# Oryctolagus cuniculus A0A5F9D345 (Non-POU domain-containing octamer-binding protein)

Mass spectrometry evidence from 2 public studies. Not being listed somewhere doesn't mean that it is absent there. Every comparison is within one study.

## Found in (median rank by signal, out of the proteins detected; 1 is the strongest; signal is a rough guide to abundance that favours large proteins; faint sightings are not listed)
liver: no. 260 of 1100 (1 study)
liver (Oryctolagus cuniculus with Rabbit haemorrhagic disease virus): no. 270 of 1200 (1 study)
heart left ventricle: no. 1000 of 4300 (1 study)